# dpp9 (Dipeptidyl peptidase 9), Danio rerio

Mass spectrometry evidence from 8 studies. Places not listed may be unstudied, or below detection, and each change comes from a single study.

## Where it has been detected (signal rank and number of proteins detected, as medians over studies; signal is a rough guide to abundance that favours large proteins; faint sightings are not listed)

retina	rank 520 of 1300 (1 study)
embryo	rank 1700 of 7700 (1 study)
PAC2 cells	rank 1600 of 6400 (1 study)
sperm	rank 1500 of 4700 (1 study)
ventricle	rank 2000 of 5000 (1 study)
larval trunk	rank 2200 of 5700 (1 study)
atrium	rank 2200 of 5300 (1 study)
larva	rank 2400 of 6000 (1 study)
liver	rank 2900 of 5200 (1 study)